== Phosphosites from an on-bead ULK1 kinase assay on mouse embryonic fibroblast lysate: wild-type versus kinase-dead ULK1 ==

ULK1 is a serine/threonine kinase that starts autophagy downstream of mTORC1 and AMPK. Here, proteins from a native mouse embryonic fibroblast lysate were coupled covalently to NHS beads and incubated with ATP and recombinant human ULK1, either the active wild-type enzyme or a kinase-dead mutant. The proteins were then digested, and the phosphopeptides were enriched on TiO2 and compared between the two enzymes. Sites that gain phosphorylation with the active enzyme are candidate direct ULK1 substrates, although an immobilized lysate does not reproduce the localization or complexes found in cells.

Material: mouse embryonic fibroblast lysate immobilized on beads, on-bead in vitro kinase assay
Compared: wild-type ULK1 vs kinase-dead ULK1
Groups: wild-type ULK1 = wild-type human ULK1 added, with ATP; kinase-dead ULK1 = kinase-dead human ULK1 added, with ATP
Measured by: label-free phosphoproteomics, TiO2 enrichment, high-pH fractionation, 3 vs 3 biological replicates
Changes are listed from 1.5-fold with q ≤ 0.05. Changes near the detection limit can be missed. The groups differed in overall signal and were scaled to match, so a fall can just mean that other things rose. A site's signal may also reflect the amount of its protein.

Of 16800 phosphorylation sites tested, 41 were higher and 30 lower in “wild-type ULK1” than in “kinase-dead ULK1”.

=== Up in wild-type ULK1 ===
symbol,residue,accession,protein name,factor,q
Rrbp1,S818,Q99PL5,Ribosome-binding protein 1,140-fold,0.003
Cnpy2,S65,Q9QXT0,Protein canopy homolog 2,61-fold,0.03
Hsp90b1,S64,P08113,Endoplasmin,57-fold,0.003
Pcbp2,S90,Q61990,Poly(rC)-binding protein 2,52-fold,0.02
Hspd1,S488,P63038,"60 kDa heat shock protein, mitochondrial",43-fold,0.003
Actg1,S239,P63260,"Actin, cytoplasmic 2",33-fold,0.01
Son,S1975,Q9QX47,Protein SON,31-fold,0.03
Rps5,S75,P97461,Small ribosomal subunit protein uS7,29-fold,0.01
Rpl38,S59,Q9JJI8,Large ribosomal subunit protein eL38,29-fold,0.04
Ubr4,S1753,A2AN08,E3 ubiquitin-protein ligase UBR4,28-fold,0.02
Eef1d,S60,P57776,Elongation factor 1-delta,27-fold,0.04
Septin9,S80,Q80UG5,Septin-9,24-fold,0.02
Eef1d,S64,P57776,Elongation factor 1-delta,22-fold,0.006
Fhl2,S257,O70433,Four and a half LIM domains protein 2,22-fold,0.01
Prkd3,S734,Q8K1Y2,Serine/threonine-protein kinase D3,22-fold,0.03
Rps28,S41,P62858,Small ribosomal subunit protein eS28,22-fold,0.04
Tcf20,S567,Q9EPQ8,Transcription factor 20,22-fold,0.01
Sh3kbp1,S488,Q8R550,SH3 domain-containing kinase-binding protein 1,21-fold,0.01
Jmjd6,S55,Q9ERI5,Bifunctional arginine demethylase and lysyl-hydroxylase JMJD6,19-fold,0.03
Cars1,S390,Q9ER72,"Cysteine--tRNA ligase, cytoplasmic",18-fold,0.03
Ngdn,S204,Q9DB96,Neuroguidin,18-fold,0.03
Actg1,S52,P63260,"Actin, cytoplasmic 2",17-fold,0.01
Snrnp200,S26,Q6P4T2,U5 small nuclear ribonucleoprotein 200 kDa helicase,16-fold,0.007
Nes,S977,Q6P5H2,Nestin,15-fold,0.02
Lima1,S505,Q9ERG0,LIM domain and actin-binding protein 1,15-fold,0.03
Mybbp1a,S559,Q7TPV4,Myb-binding protein 1A,15-fold,0.01
Ncl,S67,P09405,Nucleolin,14-fold,0.05
Nup133,S500,Q8R0G9,Nuclear pore complex protein Nup133,12-fold,0.04
Hsp90ab1,S58,P11499,Heat shock protein HSP 90-beta,11-fold,0.03
Gars1,S319,Q9CZD3,Glycine--tRNA ligase,11-fold,0.04
Eif4g1,S722,Q6NZJ6,Eukaryotic translation initiation factor 4 gamma 1,10-fold,0.01
Eef1d,S44,P57776,Elongation factor 1-delta,9.5-fold,0.02
Nsf,S343,P46460,Vesicle-fusing ATPase,9.5-fold,0.03
Rab12,S15,P35283,Ras-related protein Rab-12,8.3-fold,0.03
Vapa,S153,Q9WV55,Vesicle-associated membrane protein-associated protein A,7.7-fold,0.02
Immt,S128,Q8CAQ8,MICOS complex subunit Mic60,5.5-fold,0.03
Rpl9,S135,P51410,Large ribosomal subunit protein uL6,5.5-fold,0.03
Ddx19b,S75,Q8BZY3,ATP-dependent RNA helicase DDX19A,5.4-fold,0.04
Tagln3,Y8,Q9R1Q8,Transgelin-3,5.4-fold,0.03
Ampd2,S79,Q9DBT5,AMP deaminase 2,5-fold,0.04
Prrc2c,S1219,Q3TLH4,Protein PRRC2C,4.6-fold,0.05

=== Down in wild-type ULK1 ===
gene name,site,accession,protein,factor,q
Srrm2,S821,Q8BTI8,Serine/arginine repetitive matrix protein 2,120-fold,0.003
Anapc1,S343,P53995,Anaphase-promoting complex subunit 1,39-fold,0.007
Atad3a,S288,Q925I1,ATPase family AAA domain-containing protein 3A,28-fold,0.007
Galnt2,S535,Q6PB93,Polypeptide N-acetylgalactosaminyltransferase 2,22-fold,0.01
Clasp2,S319,Q8BRT1,CLIP-associating protein 2,19-fold,0.04
Bcar3,S333,Q9QZK2,Breast cancer anti-estrogen resistance protein 3 homolog,14-fold,0.05
Rptor,S722,Q8K4Q0,Regulatory-associated protein of mTOR,11-fold,0.04
Gnai2,Y321,P08752,Guanine nucleotide-binding protein G(i) subunit alpha-2,11-fold,0.01
Cep170b,S882,Q80U49,Centrosomal protein of 170 kDa protein B,11-fold,0.01
Slc4a10,S280,Q5DTL9,Sodium-driven chloride bicarbonate exchanger,10-fold,0.03
Fam117b,S188,Q3U3E2,Protein FAM117B,9.7-fold,0.01
Mtfr1l,S100,Q9CWE0,Mitochondrial fission regulator 1-like,8.7-fold,0.02
Rictor,S1384,Q6QI06,Rapamycin-insensitive companion of mTOR,8.2-fold,0.03
Notch2,S359,O35516,Neurogenic locus notch homolog protein 2,7.9-fold,0.03
Tp53bp2,S479,Q8CG79,Apoptosis-stimulating of p53 protein 2,7.8-fold,0.03
Tjp2,Y1095,Q9Z0U1,Tight junction protein 2,7.8-fold,0.04
Erbin,S912,Q80TH2,Erbin,7.2-fold,0.05
Gnai3,Y61,Q9DC51,Guanine nucleotide-binding protein G(i) subunit alpha-3,7-fold,0.03
Pard3,S393,Q99NH2,Partitioning defective 3 homolog,7-fold,0.03
Rpl13,S106,P47963,Large ribosomal subunit protein eL13,6.8-fold,0.03
P4hb,S441,P09103,Protein disulfide-isomerase,6.4-fold,0.04
Psmc4,S350,P54775,26S proteasome regulatory subunit 6B,6.2-fold,0.04
Pcyt1a,S343,P49586,Choline-phosphate cytidylyltransferase A,6-fold,0.05
Tubb4b,Y50,P68372,Tubulin beta-4B chain,6-fold,0.03
Atp6ap2,S28,Q9CYN9,Renin receptor,5.8-fold,0.03
Mprip,S485,P97434,Myosin phosphatase Rho-interacting protein,5.7-fold,0.04
Rb1cc1,S243,Q9ESK9,RB1-inducible coiled-coil protein 1,5.5-fold,0.05
Sorbs2,S27,Q3UTJ2,Sorbin and SH3 domain-containing protein 2,5.1-fold,0.04
Inf2,S844,Q0GNC1,Inverted formin-2,4.9-fold,0.04
Dennd4c,S987,A6H8H2,DENN domain-containing protein 4C,4.5-fold,0.04

Many sites that rise with active ULK1 lie on ER-resident chaperones and secretory-pathway proteins, such as Hsp90b1, Cnpy2 and Rrbp1, and on translation machinery, including ribosomal proteins Rps5, Rpl38 and Rps28 and two neighbouring serines of Eef1d. Sites that fall with the active kinase cannot come from ULK1 phosphorylating them directly. These include Rptor S722, Rictor S1384 and Rb1cc1 S243, and they may reflect other enzymes still active in the lysate or noise. Phosphorylation in this setting shows what ULK1 can modify in vitro, not necessarily what it targets in living cells.